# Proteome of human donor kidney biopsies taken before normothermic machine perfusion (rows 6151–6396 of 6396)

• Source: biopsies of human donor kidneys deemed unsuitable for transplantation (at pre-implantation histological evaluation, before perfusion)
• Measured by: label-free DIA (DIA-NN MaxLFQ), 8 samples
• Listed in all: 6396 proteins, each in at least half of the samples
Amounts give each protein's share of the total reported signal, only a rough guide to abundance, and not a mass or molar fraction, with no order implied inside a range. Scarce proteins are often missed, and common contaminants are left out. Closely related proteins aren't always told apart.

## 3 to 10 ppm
Actin-related protein 8 (ACTR8); All-trans-retinol dehydrogenase [NAD(+)] ADH4 (ADH4); Adenylate kinase isoenzyme 6 (AK6); AT-rich interactive domain-containing protein 2 (ARID2); Autophagy-related protein 13 (ATG13); Ataxin-1-like (ATXN1L); Golgin-45 (BLZF1); Tyrosine-protein kinase BTK (BTK); Bombesin receptor-activated protein C6orf89 (C6orf89); UPF0488 protein C8orf33 (C8orf33); Complement component C1q receptor (CD93); Cyclin-dependent kinase 2-interacting protein (CINP); Cip1-interacting zinc finger protein (CIZ1); Collagen alpha-1(V) chain (COL5A1); COP9 signalosome complex subunit 7b (COPS7B); D-ribitol-5-phosphate cytidylyltransferase (CRPPA); Pre-mRNA-splicing factor CWC22 homolog (CWC22); Death domain-associated protein 6 (DAXX); Probable ATP-dependent RNA helicase DDX52 (DDX52); Sphingolipid delta(4)-desaturase DES1 (DEGS1); DENN domain-containing protein 5B (DENND5B); Dynein axonemal assembly factor 9 (DNAAF9); Ectonucleoside triphosphate diphosphohydrolase 8 (ENTPD8).
Polypeptide N-acetylgalactosaminyltransferase 18 (GALNT18); Glycolipid transfer protein domain-containing protein 2 (GLTPD2); N-acetylglucosamine-1-phosphotransferase subunits alpha/beta (GNPTAB); Growth factor receptor-bound protein 2 (GRB2); Transcription initiation factor IIE subunit beta (GTF2E2); Protein HEG homolog 1 (HEG1); Probable E3 ubiquitin-protein ligase HERC3 (HERC3); Hydroxylysine kinase (HYKK); Inositol polyphosphate 5-phosphatase K (INPP5K); Kelch domain-containing protein 2 (KLHDC2); La-related protein 6 (LARP6); Endothelial lipase (LIPG); Volume-regulated anion channel subunit LRRC8C (LRRC8C); Leucine-rich repeat neuronal protein 4 (LRRN4); MAP7 domain-containing protein 3 (MAP7D3); Microspherule protein 1 (MCRS1); Mortality factor 4-like protein 1 (MORF4L1); B-lymphocyte antigen CD20 (MS4A1); Mitochondrial nucleoid-associated protein 1 (MTNAP1); Myomesin-2 (MYOM2); NF-kappa-B inhibitor-interacting Ras-like protein 2 (NKIRAS2); Nitric oxide synthase 1 (NOS1); Neurogenic locus notch homolog protein 2 (NOTCH2).
Neurogenic locus notch homolog protein 3 (NOTCH3); RNA-binding protein Nova-1 (NOVA1); Netrin-G1 (NTNG1); Origin recognition complex subunit 5 (ORC5); Phosphofurin acidic cluster sorting protein 2 (PACS2); PAN2-PAN3 deadenylation complex subunit PAN3 (PAN3); cAMP and cAMP-inhibited cGMP 3',5'-cyclic phosphodiesterase 10A (PDE10A); PHD finger protein 23 (PHF23); Type 1 phosphatidylinositol 4,5-bisphosphate 4-phosphatase (PIP4P1); Membrane-associated phosphatidylinositol transfer protein 1 (PITPNM1); Pleckstrin (PLEK); Polyamine-modulated factor 1 (PMF1); Serine/threonine-protein phosphatase 2A 56 kDa regulatory subunit alpha isoform (PPP2R5A); Proteoglycan 3 (PRG3); Peroxisomal membrane protein 2 (PXMP2); Ras and Rab interactor 2 (RIN2); E3 ubiquitin-protein ligase RNF181 (RNF181); Syndecan-3 (SDC3); Protein sel-1 homolog 3 (SEL1L3); Protein Z-dependent protease inhibitor (SERPINA10); Histone-lysine N-methyltransferase SETDB1 (SETDB1); Protein Shroom4 (SHROOM4); NAD-dependent protein deacylase sirtuin-6 (SIRT6).
Solute carrier family 15 member 1 (SLC15A1); Signal peptide peptidase-like 2A (SPPL2A); Sulfotransferase 2A1 (SULT2A1); RISC-loading complex subunit TARBP2 (TARBP2); Tyrosyl-DNA phosphodiesterase 1 (TDP1); Telomeric repeat-binding factor 2-interacting protein 1 (TERF2IP); Thrombospondin-2 (THBS2); Protein TMED8 (TMED8); Tetraspanin-1 (TSPAN1); Thiosulfate sulfurtransferase/rhodanese-like domain-containing protein 2 (TSTD2); Speckle targeted PIP5K1A-regulated poly(A) polymerase (TUT1); Thioredoxin, mitochondrial (TXN2); Ubiquitin carboxyl-terminal hydrolase 3 (USP3); E3 SUMO-protein ligase ZBED1 (ZBED1); Zinc finger C2HC domain-containing protein 1A (ZC2HC1A).

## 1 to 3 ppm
Phospholipid-transporting ATPase ABCA3 (ABCA3); ATP-binding cassette sub-family C member 10 (ABCC10); ADAMTS-like protein 5 (ADAMTSL5); Protein AHNAK2 (AHNAK2); RAC-gamma serine/threonine-protein kinase (AKT3); AKT-interacting protein (AKTIP); ALS2 C-terminal-like protein (ALS2CL); Angiomotin-like protein 2 (AMOTL2); Ankyrin repeat and SAM domain-containing protein 6 (ANKS6); Rho GTPase-activating protein 23 (ARHGAP23); Rho GTPase-activating protein 4 (ARHGAP4); Rho guanine nucleotide exchange factor 15 (ARHGEF15); Ubiquitin-like protein ATG12 (ATG12); Cysteine protease ATG4B (ATG4B); Ataxin-1 (ATXN1); Class E basic helix-loop-helix protein 40 (BHLHE40); Bridge-like lipid transfer protein family member 3A (BLTP3A); Bactericidal permeability-increasing protein (BPI); Protein BUD31 homolog (BUD31); UPF0729 protein C18orf32 (C18orf32); Calcineurin-binding protein cabin-1 (CABIN1); Hsp90 co-chaperone Cdc37-like 1 (CDC37L1); Phosphatidate cytidylyltransferase 1 (CDS1); Protein CEBPZOS (CEBPZOS).
Beta-chimaerin (CHN2); CLK4-associating serine/arginine rich protein (CLASRP); E3 ubiquitin-protein ligase COP1 (COP1); Beta-crystallin B1 (CRYBB1); CYHR1; Cytochrome P450 2S1 (CYP2S1); Diacylglycerol kinase zeta (DGKZ); Dehydrogenase/reductase SDR family member 13 (DHRS13); DIS3-like exonuclease 1 (DIS3L); Eukaryotic elongation factor 2 kinase (EEF2K); Pro-epidermal growth factor (EGF); Eukaryotic translation initiation factor 1A, Y-chromosomal (EIF1AY); Eukaryotic translation initiation factor 2-alpha kinase 3 (EIF2AK3); Eukaryotic translation initiation factor 4E type 3 (EIF4E3); Elongin-A (ELOA); Embigin (EMB); Band 4.1-like protein 4B (EPB41L4B); Endoplasmic reticulum-Golgi intermediate compartment protein 2 (ERGIC2); Protein eva-1 homolog C (EVA1C); Exosome complex component MTR3 (EXOSC6); Coagulation factor XII (F12); Coagulation factor XIII B chain (F13B); Coagulation factor V (F5); Protein FAM171A1 (FAM171A1).
F-box only protein 17 (FBXO17); Folliculin (FLCN); Neutral alpha-glucosidase C (GANC); Granule associated Rac and RHOG effector protein 1 (GARRE1); Beta-1,3-galactosyl-O-glycosyl-glycoprotein beta-1,6-N-acetylglucosaminyltransferase 3 (GCNT3); PDZ domain-containing protein GIPC3 (GIPC3); Protein Aster-B (GRAMD1B); Protein Aster-C (GRAMD1C); General transcription factor IIH subunit 3 (GTF2H3); Guanosine-3',5'-bis(diphosphate) 3'-pyrophosphohydrolase MESH1 (HDDC3); HEAT repeat-containing protein 6 (HEATR6); HIG1 domain family member 1A, mitochondrial (HIGD1A); Heparan sulfate glucosamine 3-O-sulfotransferase 1 (HS3ST1); DNA-binding protein Ikaros (IKZF1); Interleukin-17 receptor B (IL17RB); Immunoglobulin-like domain-containing receptor 1 (ILDR1); Integrin alpha-L (ITGAL); Inositol-trisphosphate 3-kinase C (ITPKC); UPF0606 protein KIAA1549 (KIAA1549); Tyrosine-protein kinase Lck (LCK); Lymphocyte cytosolic protein 2 (LCP2); Leukocyte receptor cluster member 1 (LENG1); Leupaxin (LPXN); Mitogen-activated protein kinase 10 (MAPK10).
Metallo-beta-lactamase domain-containing protein 1 (MBLAC1); Colorectal mutant cancer protein (MCC); Mediator of RNA polymerase II transcription subunit 24 (MED24); Multiple epidermal growth factor-like domains protein 6 (MEGF6); Mesoderm-specific transcript homolog protein (MEST); Mixed lineage kinase domain-like protein (MLKL); MOB-like protein phocein (MOB4); Myocardin-related transcription factor B (MRTFB); Microtubule-associated tumor suppressor 1 (MTUS1); Myosin light chain 1/3, skeletal muscle isoform (MYL1); Marginal zone B- and B1-cell-specific protein (MZB1); N-alpha-acetyltransferase 25, NatB auxiliary subunit (NAA25); Next to BRCA1 gene 1 protein (NBR1); NHS-like protein 3 (NHSL3); Nucleoside diphosphate kinase homolog 7 (NME7); Nucleolar protein 16 (NOP16); Nuclear ubiquitous casein and cyclin-dependent kinase substrate 1 (NUCKS1); Centriole and centriolar satellite protein OFD1 (OFD1); Prolyl 3-hydroxylase 3 (P3H3); Protein PAXX (PAXX); Prefoldin subunit 5 (PFDN5); Phosphoglycerate mutase 2 (PGAM2); Cytoplasmic phosphatidylinositol transfer protein 1 (PITPNC1); Perilipin-5 (PLIN5).
Mismatch repair endonuclease PMS2 (PMS2); DNA polymerase delta subunit 2 (POLD2); Proline-serine-threonine phosphatase-interacting protein 2 (PSTPIP2); Tyrosine-protein phosphatase non-receptor type 4 (PTPN4); Tyrosine-protein phosphatase non-receptor type 7 (PTPN7); Protein tyrosine phosphatase receptor type C-associated protein (PTPRCAP); Receptor-type tyrosine-protein phosphatase epsilon (PTPRE); tRNA pseudouridine(38/39) synthase (PUS3); Ran guanine nucleotide release factor (RANGRF); REST corepressor 1 (RCOR1); Chaperone Ric-8B (RIC8B); RAB7A-interacting MON1-CCZ1 complex subunit 1 (RIMOC1); Inactive tyrosine-protein kinase transmembrane receptor ROR1 (ROR1); Large ribosomal subunit protein eL21 (RPL21); AP-4 complex accessory subunit RUSC1 (RUSC1); Ribitol-5-phosphate xylosyltransferase 1 (RXYLT1); Sterol regulatory element-binding protein cleavage-activating protein (SCAP); Scavenger receptor class A member 5 (SCARA5); Stearoyl-CoA desaturase 5 (SCD5); Secretagogin (SCGN); Serpin B8 (SERPINB8); SH2B adapter protein 1 (SH2B1); Monocarboxylate transporter 2 (SLC16A7); Proton myo-inositol cotransporter (SLC2A13).
Sodium- and chloride-dependent transporter XTRP3 (SLC6A20); SWI/SNF-related matrix-associated actin-dependent regulator of chromatin subfamily D member 3 (SMARCD3); Sterol O-acyltransferase 2 (SOAT2); Serine/arginine-rich splicing factor 4 (SRSF4); Tyrosine-protein kinase Tec (TEC); Tyrosine 3-monooxygenase (TH); Mitochondrial import inner membrane translocase subunit Tim10 B (TIMM10B); Serine/threonine-protein kinase tousled-like 2 (TLK2); Toll-like receptor 7 (TLR7); TRAF3-interacting JNK-activating modulator (TRAF3IP3); Transient receptor potential cation channel subfamily V member 2 (TRPV2); Twinkle mtDNA helicase (TWNK); Ubiquitin-associated protein 2-like (UBAP2L); Putative E3 ubiquitin-protein ligase UBR7 (UBR7); Vezatin (VEZT); NEDD4-like E3 ubiquitin-protein ligase WWP2 (WWP2); Xylosyltransferase 2 (XYLT2); Zinc finger and BTB domain-containing protein 16 (ZBTB16); E3 ubiquitin-protein ligase ZFP91 (ZFP91); Zinc finger and SCAN domain-containing protein 18 (ZSCAN18).

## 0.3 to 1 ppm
Calpain-15 (CAPN15); Cyclin-dependent kinase-like 5 (CDKL5); Centrosomal protein of 170 kDa (CEP170); DALR anticodon-binding domain-containing protein 3 (DALRD3); Fas apoptotic inhibitory molecule 1 (FAIM); FYVE, RhoGEF and PH domain-containing protein 3 (FGD3); Glycerophosphocholine phosphodiesterase GPCPD1 (GPCPD1); G protein-regulated inducer of neurite outgrowth 3 (GPRIN3); E3 ubiquitin-protein ligase HECW2 (HECW2); HLA class II histocompatibility antigen, DQ alpha 1 chain (HLA-DQA1); Insulin-like growth factor-binding protein 2 (IGFBP2); Alpha-internexin (INA); Leucine zipper putative tumor suppressor 1 (LZTS1); Unconventional myosin-Vc (MYO5C); Cytosolic Fe-S cluster assembly factor NUBP2 (NUBP2); Inositol hexakisphosphate and diphosphoinositol-pentakisphosphate kinase 1 (PPIP5K1).
Ras association domain-containing protein 5 (RASSF5); Somatomedin-B and thrombospondin type-1 domain-containing protein (SBSPON); SH2 domain-containing adapter protein B (SHB); Toll-like receptor 5 (TLR5); U5 small nuclear ribonucleoprotein TSSC4 (TSSC4); Zinc finger protein 37 homolog (ZFP37).